XP_017286556.1 (40S ribosomal protein S3), Kryptolebias marmoratus

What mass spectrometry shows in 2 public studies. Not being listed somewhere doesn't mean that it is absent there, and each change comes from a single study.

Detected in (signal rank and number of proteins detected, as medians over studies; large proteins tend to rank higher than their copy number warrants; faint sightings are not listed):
liver [rank 130 of 800 (1 study)]
forebrain [rank 430 of 1200 (1 study)]
brain [rank 470 of 810 (1 study)]